Title: Homo sapiens Ubiquitin-like modifier-activating enzyme 6 (UBA6) (entries 1 to 242 of 970)

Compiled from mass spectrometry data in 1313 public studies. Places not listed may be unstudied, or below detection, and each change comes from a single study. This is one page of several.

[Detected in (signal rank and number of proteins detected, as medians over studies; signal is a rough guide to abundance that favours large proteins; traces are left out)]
oocytes | no. 44 of 1900 (1 study)
honeycomb cyst airway | no. 66 of 3500 (1 study)
urothelial cells (Homo sapiens with BK polyomavirus) | no. 130 of 7500 (1 study)
urothelial cells | no. 130 of 7500 (1 study)
LM2 cells | no. 140 of 7400 (1 study)
SNU-C5 cells (Homo sapiens with Escherichia coli) | no. 160 of 9100 (1 study)
prostate cancer organoids | no. 140 of 7100 (1 study)
SNU-C5 cells | no. 160 of 8000 (1 study)
HFFF2 cells (Homo sapiens with Human betaherpesvirus 5) | no. 170 of 6800 (1 study)
prostate tumor orthograft (Homo sapiens with Mus musculus) | no. 120 of 3000 (1 study)
THP-1 macrophages (Homo sapiens with Vaccinia virus) | no. 200 of 7200 (1 study)
mammary xenograft tumor (Homo sapiens with Mus musculus) | no. 210 of 8100 (1 study)
giant cell tumor of bone cells | no. 200 of 7000 (1 study)
testis | no. 200 of 5700 (1 study)
cultured breast cell line | no. 230 of 6900 (1 study)
pancreatic stroma | no. 210 of 5300 (1 study)
HLE-B3 cells | no. 200 of 4600 (1 study)
MDA-MB-231-LM2 cells | no. 220 of 5600 (1 study)
HFFF-TERT fibroblasts (Homo sapiens with Human betaherpesvirus 5) | no. 250 of 7000 (2 studies, 210 to 290)
MCF7 and T47D cells | no. 260 of 7400 (1 study)
osteosarcoma cells | no. 260 of 7100 (1 study)
HFFF2 cells | no. 260 of 6700 (1 study)
OCI-Ly1 cells | no. 290 of 7900 (1 study)
kidney tubular epithelial cells | no. 320 of 9200 (1 study)
MRC-5 cells (Homo sapiens with Simian adenovirus Y25 with Severe acute respiratory syndrome coronavirus 2) | no. 270 of 5900 (1 study)
endothelial cells | no. 230 of 4300 (1 study)
mesangial cells | no. 300 of 6800 (1 study)
T-ALL cells | no. 320 of 7500 (1 study)
placenta barrier model | no. 310 of 7000 (1 study)
OKF6/TERT1 cells | no. 240 of 4100 (1 study)
ovarian clear cell carcinoma cells | no. 290 of 6100 (1 study)
SNU-423 cells | no. 310 of 6600 (1 study)
HaCaT cells (Homo sapiens with Human alphaherpesvirus 1) | no. 290 of 5800 (1 study)
A-498 cells | no. 280 of 5300 (2 studies, 140 to 430)
fibroblasts (Homo sapiens with Murine respirovirus) | no. 330 of 7300 (1 study)
NALM-6 cells | no. 360 of 8100 (1 study)
NCI-H1568 cells | no. 340 of 7200 (1 study)
pleura | no. 310 of 5500 (1 study)
HFFF-TERT fibroblasts (Homo sapiens with human cytomegalovirus) | no. 320 of 5800 (1 study)
renal proximal tubular epithelial cells (Homo sapiens with BK polyomavirus) | no. 370 of 7500 (1 study)
renal proximal tubular epithelial cells | no. 370 of 7500 (1 study)
Hep3B2.1-7 cells | no. 350 of 6600 (1 study)
iPSC-derived neuronal cells | no. 380 of 7600 (1 study)
HCCLM3 cells | no. 340 of 5800 (1 study)
memory T cells | no. 330 of 5500 (1 study)
HFFF-TERT fibroblasts (Homo sapiens with Vaccinia virus) | no. 370 of 6900 (2 studies, 230 to 510)
organotypic epidermis | no. 370 of 6700 (1 study)
cervical squamous cell carcinoma cells | no. 360 of 6300 (1 study)
HFFF-TERT fibroblasts | no. 380 of 6900 (2 studies, 260 to 500)
iPSC-derived neural cells | no. 420 of 8300 (1 study)
naive T cells | no. 340 of 5400 (1 study)
luminal progenitor cells | no. 380 of 5800 (1 study)
CD4+CCR6+ T cells | no. 360 of 5000 (1 study)
2-cell embryo | no. 400 of 6100 (1 study)
LS1034 cells | no. 460 of 7900 (1 study)
germinal vesicle oocytes | no. 410 of 6000 (1 study)
SCC13 cells | no. 360 of 4400 (1 study)
fibroblasts (Homo sapiens with human cytomegalovirus) | no. 440 of 6600 (1 study)
lymphoblastoid cells | no. 320 of 3600 (2 studies, 210 to 440)
GSC456 glioblastoma stem cells | no. 460 of 7000 (1 study)
bronchial epithelial cells (Homo sapiens with Severe acute respiratory syndrome-related coronavirus) | no. 420 of 5400 (1 study)
pancreatic neuroendocrine neoplasm | no. 470 of 7000 (1 study)
RC-K8 cells | no. 500 of 7800 (1 study)
TEX cells | no. 460 of 6800 (1 study)
T2 cells | no. 390 of 4700 (1 study)
MOLT-4 cells | no. 420 of 5600 (2 studies, 370 to 480)
osteoblasts | no. 480 of 7100 (1 study)
mammary epithelial and breast cancer cell lines | no. 380 of 4300 (1 study)
bronchial epithelial cells (Homo sapiens with Severe acute respiratory syndrome coronavirus 2) | no. 420 of 5400 (1 study)
peripheral blood mononuclear cells | no. 450 of 5900 (5 studies, 250 to 1400)
1321N1 cells | no. 610 of 11000 (1 study)
SW1990 cells | no. 510 of 7000 (1 study)
iPSC-derived astrocytes (Homo sapiens with JC polyomavirus) | no. 540 of 7600 (1 study)
low-grade serous ovarian cancer cells | no. 360 of 3400 (1 study)
exocrine pancreas parenchyma | no. 470 of 5900 (1 study)
urothelial tumoroids | no. 390 of 3800 (1 study)
SK-MEL-28 cells | no. 660 of 11000 (1 study)
SK-N-SH cells (Homo sapiens with Severe acute respiratory syndrome coronavirus 2) | no. 440 of 4600 (1 study)
BJ fibroblasts | no. 330 of 2500 (1 study)
MKL-1 cells (Homo sapiens with Merkel cell polyomavirus) | no. 410 of 3900 (1 study)
intestinal epithelial cell monolayers | no. 490 of 5500 (1 study)
NCI-H929 cells | no. 610 of 8500 (1 study)
A549 cells (Homo sapiens with Simian adenovirus Y25 with Severe acute respiratory syndrome coronavirus 2) | no. 540 of 6400 (1 study)
Ewing sarcoma xenograft tumors (Homo sapiens with Mus musculus) | no. 500 of 5600 (1 study)
HK-2 cells (Homo sapiens with Severe acute respiratory syndrome coronavirus 2) | no. 450 of 4300 (1 study)
pericytes | no. 550 of 6500 (1 study)
SK-BR-3 cells | no. 510 of 5600 (3 studies, 320 to 1800)
retinal pigment epithelium | no. 590 of 7100 (1 study)
urothelial tumor cells | no. 430 of 3700 (1 study)
cancer cell lines | no. 600 of 6900 (2 studies, 350 to 840)
MRC-5 cells | no. 490 of 4700 (2 studies, 260 to 720)
Panc 10.05 cells | no. 540 of 5500 (1 study)
SaOS-2 cells | no. 540 of 5400 (2 studies, 360 to 720)
A549-hACE2 cells (Homo sapiens with Severe acute respiratory syndrome coronavirus 2) | no. 610 of 6700 (1 study)
KM12L4a cells | no. 570 of 5600 (1 study)
A549-hACE2 cells | no. 620 of 6700 (1 study)
BJ-5ta cells | no. 610 of 6400 (1 study)
OE33 cells | no. 520 of 4600 (2 studies, 510 to 530)
RKO cells | no. 570 of 5200 (9 studies, middle half 450 to 680)
pericytes (Homo sapiens with Human immunodeficiency virus 1 with Severe acute respiratory syndrome coronavirus 2) | no. 640 of 6500 (1 study)
pancreatic duct-like organoids | no. 570 of 5200 (2 studies, 370 to 760)
CD34+ hematopoietic stem/progenitor cells | no. 660 of 7000 (1 study)
PC-3 cells | no. 610 of 5800 (10 studies, middle half 460 to 960)
EOL-1 cells | no. 610 of 5900 (1 study)
SET-2 cells | no. 620 of 5900 (1 study)
Huh7 cells (Homo sapiens with MERS coronavirus) | no. 670 of 6900 (1 study)
HPNE cells | no. 570 of 4900 (1 study)
iPSC-derived myoblasts | no. 610 of 5700 (1 study)
N/TERT keratinocytes | no. 560 of 4700 (1 study)
embryoid bodies | no. 700 of 7200 (1 study)
pericytes (Homo sapiens with Severe acute respiratory syndrome coronavirus 2) | no. 660 of 6500 (1 study)
KG-1a cells | no. 640 of 6000 (1 study)
dental pulp stem cells | no. 550 of 4400 (1 study)
SCaBER cells | no. 620 of 5400 (1 study)
meibomian gland carcinoma cells | no. 520 of 3800 (1 study)
NB1 cells | no. 770 of 8300 (2 studies, 160 to 1400)
bone marrow stromal stem cells | no. 510 of 3700 (1 study)
lentoid bodies | no. 800 of 8700 (1 study)
KBM-7 cells | no. 740 of 7500 (1 study)
JeKo-1 cells | no. 640 of 5500 (1 study)
cortical organoids | no. 600 of 4900 (4 studies, 350 to 680)
low-grade serous ovarian carcinoma cell lines | no. 640 of 5500 (1 study)
Ewing sarcoma cells | no. 750 of 7300 (1 study)
nasal epithelium ALI culture (Homo sapiens with Severe acute respiratory syndrome coronavirus 2) | no. 590 of 4300 (1 study)
BT-549 cells | no. 690 of 5900 (4 studies, 560 to 1800)
Hs68 cells | no. 300 of 1200 (1 study)
1BR3-hTERT cells | no. 780 of 7400 (1 study)
OECM-1 cells | no. 740 of 6700 (1 study)
PNT1A cells | no. 660 of 5300 (1 study)
fibroblasts (Homo sapiens with Human betaherpesvirus 5) | no. 750 of 6900 (1 study)
AsPC-1 cells | no. 570 of 4000 (3 studies, 570 to 800)
bone marrow mesenchymal stem cells | no. 680 of 5500 (2 studies, 380 to 970)
monocyte-derived dendritic cells | no. 420 of 2100 (1 study)
SiHa cells (Homo sapiens with Human papillomavirus type 16) | no. 580 of 3900 (1 study)
RERF-LC-KJ cells | no. 530 of 3300 (1 study)
MDA-MB-468 cells | no. 700 of 5600 (5 studies, 360 to 1500)
Kasumi-1 cells | no. 630 of 4500 (3 studies, 550 to 1500)
nasal epithelium ALI culture | no. 610 of 4300 (1 study)
glioma stem cells | no. 790 of 7000 (3 studies, 410 to 830)
SEM cells | no. 850 of 8100 (1 study)
A1847 cells | no. 630 of 4400 (1 study)
NCI-H1975 cells | no. 700 of 5500 (2 studies, 610 to 790)
PL-21 cells | no. 720 of 5700 (1 study)
Hs 578T cells | no. 720 of 5600 (2 studies, 430 to 1000)
786-O cells | no. 390 of 1600 (3 studies, 250 to 600)
cancer-associated fibroblasts | no. 790 of 6700 (2 studies, 560 to 1000)
UMRC-2 cells | no. 480 of 2400 (1 study)
mesenchymal stem cells | no. 770 of 6300 (3 studies, 700 to 830)
synovial membrane | no. 810 of 7000 (1 study)
keratinocytes | no. 630 of 4100 (6 studies, 260 to 2600)
QBI-293 cells | no. 820 of 7000 (1 study)
THP-1 cells (Homo sapiens with Semliki Forest virus) | no. 700 of 4900 (1 study)
lymphoma cell lines | no. 960 of 9100 (1 study)
enteroids | no. 800 of 6300 (1 study)
GP2d cells | no. 800 of 6200 (1 study)
ML-2 cells | no. 780 of 5800 (1 study)
MM6 cells | no. 790 of 5900 (1 study)
UT-7 cells | no. 790 of 5900 (1 study)
B cells | no. 560 of 2900 (3 studies, 120 to 710)
hTERT RPE-1 cells | no. 880 of 7100 (3 studies, 250 to 1400)
UPMM2 cells | no. 570 of 3000 (1 study)
podocytes | no. 540 of 2700 (2 studies, 460 to 610)
Tig120 fibroblasts | no. 610 of 3500 (1 study)
Mono-Mac-6 cells | no. 800 of 6000 (1 study)
medulloblastoma | no. 920 of 7700 (2 studies, 680 to 1100)
SD-1 cells | no. 790 of 5700 (1 study)
induced regulatory T cells | no. 620 of 3500 (1 study)
NCH82 cells | no. 540 of 2600 (1 study)
JJN-3 cells | no. 970 of 8400 (1 study)
PEER cells | no. 620 of 3400 (1 study)
WaGa cells (Homo sapiens with Merkel cell polyomavirus) | no. 690 of 4200 (1 study)
TT cells | no. 960 of 8100 (1 study)
SKOV3-IP1 cells | no. 860 of 6300 (1 study)
prefrontal cortex | no. 1000 of 8500 (1 study)
CD3+ T cells | no. 600 of 3100 (1 study)
BT-474 cells | no. 830 of 5800 (4 studies, 280 to 1300)
synovial fibroblasts | no. 840 of 6000 (1 study)
SUM159PT cells | no. 810 of 5600 (5 studies, 220 to 1600)
UPMM3 cells | no. 620 of 3200 (1 study)
HEL92.1.7 cells | no. 830 of 5800 (1 study)
premotor cortex | no. 660 of 3700 (1 study)
ME-1 cells | no. 830 of 5800 (1 study)
SU-DIPGXIII cells | no. 560 of 2600 (1 study)
D283 Med cells | no. 1100 of 9600 (1 study)
ovarian tumor | no. 940 of 7300 (3 studies, 830 to 1400)
DKFZ-BT40 cells | no. 820 of 5600 (1 study)
U-87 MG cells | no. 790 of 5200 (4 studies, 450 to 1100)
U1 cells (Homo sapiens with Human immunodeficiency virus 1) | no. 880 of 6400 (1 study)
HFF-1 cells (Homo sapiens with Human betaherpesvirus 5) | no. 790 of 5100 (1 study)
U2OS cells | no. 780 of 5000 (19 studies, middle half 440 to 1300)
sperm | no. 640 of 3300 (8 studies, middle half 460 to 950)
stem cell-derived cerebral organoids | no. 830 of 5600 (1 study)
pluripotent stem cell-derived neurons | no. 710 of 4100 (1 study)
blastocyst | no. 850 of 5800 (1 study)
glioblastoma stem cells | no. 650 of 3400 (1 study)
SKM-1 cells | no. 870 of 6000 (1 study)
HPB-ALL cells | no. 640 of 3200 (1 study)
PeTa cells | no. 680 of 3700 (1 study)
BxPC-3 cells | no. 650 of 3300 (3 studies, 650 to 680)
HBEC3-KT cells | no. 770 of 4600 (1 study)
dermal microvascular endothelial cells | no. 930 of 6700 (2 studies, 640 to 1200)
Ishikawa cells | no. 840 of 5400 (2 studies, 370 to 1300)
BLM cells | no. 1000 of 7700 (1 study)
bladder cancer cell lines | no. 810 of 4900 (1 study)
acute myeloid leukemia cells | no. 760 of 4300 (1 study)
conventional CD4+ T cells | no. 630 of 3000 (1 study)
thymus | no. 640 of 3100 (1 study)
iPSC-derived retinal pigment epithelium | no. 1000 of 7600 (1 study)
H441 cells | no. 1000 of 7700 (2 studies, 960 to 1100)
dermal lymphatic endothelial cells | no. 800 of 4600 (1 study)
DKFZ-BT66 cells | no. 890 of 5700 (1 study)
lung microvascular endothelial cells | no. 800 of 4600 (1 study)
tumor interstitial fluid | no. 560 of 2200 (1 study)
stem cell-derived cardiomyocyte aggregates | no. 740 of 4000 (1 study)
limbal epithelial stem cells | no. 760 of 4100 (1 study)
MEL202 R625G-DEG cells | no. 1100 of 7900 (1 study)
SIG-M5 cells | no. 910 of 5800 (1 study)
CaOV3 cells | no. 850 of 5000 (1 study)
PLB-985 cells | no. 920 of 5900 (1 study)
internal thoracic artery endothelial cells | no. 660 of 3000 (1 study)
Capan-2 cells | no. 590 of 2400 (3 studies, 440 to 670)
cartilage chondrocytes | no. 670 of 3100 (1 study)
naive pluripotent stem cells | no. 790 of 4300 (1 study)
92-1 cells | no. 650 of 2900 (1 study)
naive B cells | no. 690 of 3300 (2 studies, 530 to 860)
NCI-H838 cells | no. 680 of 3100 (1 study)
293T cells (Homo sapiens with Severe acute respiratory syndrome coronavirus 2) | no. 1100 of 7600 (1 study)
COR-L24 cells | no. 1100 of 8500 (1 study)
white matter | no. 880 of 5200 (2 studies, 580 to 1200)
K562 cells | no. 940 of 5900 (24 studies, middle half 560 to 1100)
neutrophils | no. 680 of 3100 (4 studies, 310 to 1300)
GAMG cells | no. 1000 of 7000 (2 studies, 970 to 1100)
A549-ACE2 cells (Homo sapiens with Severe acute respiratory syndrome coronavirus 2) | no. 940 of 5700 (3 studies, 860 to 1800)
Huh7 cells (Homo sapiens with SARS coronavirus) | no. 1000 of 6500 (1 study)
gingival crevicular fluid (Homo sapiens with microbial community) | no. 620 of 2500 (1 study)
RPTEC/TERT1 cells | no. 720 of 3300 (2 studies, 630 to 810)
RCC4 cells | no. 1000 of 6300 (1 study)
HPAC cells | no. 610 of 2400 (3 studies, 570 to 730)
Jurkat cells | no. 990 of 6200 (17 studies, middle half 800 to 1400)
myoblasts (Homo sapiens with Zika virus) | no. 720 of 3300 (1 study)
LOUCY cells | no. 760 of 3600 (1 study)
KARPAS-45 cells | no. 730 of 3400 (1 study)